## Caenorhabditis elegans Probable 3',5'-cyclic-AMP phosphodiesterase pde-4 (pde-4)

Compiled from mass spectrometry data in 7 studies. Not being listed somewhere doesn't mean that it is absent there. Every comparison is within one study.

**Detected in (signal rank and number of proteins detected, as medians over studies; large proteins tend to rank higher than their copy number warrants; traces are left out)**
young adult; rank 2400 of 5200 (2 studies, 1900 to 2900)
whole body; rank 2500 of 5200 (3 studies, 760 to 3500)
L4 larva; rank 2700 of 6000 (1 study)

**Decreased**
added Hsp17 vs no added chaperone, in soluble fraction of lysate from non-synchronized hsp-17 deletion Caenorhabditis elegans heated at 37 °C: 2.3-fold (n=4)
added Sip1 vs no added chaperone, in soluble fraction of lysate from non-synchronized hsp-17 deletion Caenorhabditis elegans heated at 37 °C: 2.2-fold (n=4)
added Sip1 vs no added chaperone, in insoluble fraction of lysate from non-synchronized hsp-17 deletion Caenorhabditis elegans heated at 37 °C: 1.6-fold (n=4)

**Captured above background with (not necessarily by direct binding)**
SUTU-7::TurboID pull-down vs SEC-61.B TurboID control, in streptavidin pull-downs of biotinylated proteins from whole L4/young adult Caenorhabditis elegans MP3 strain: 3.3-fold (n=3)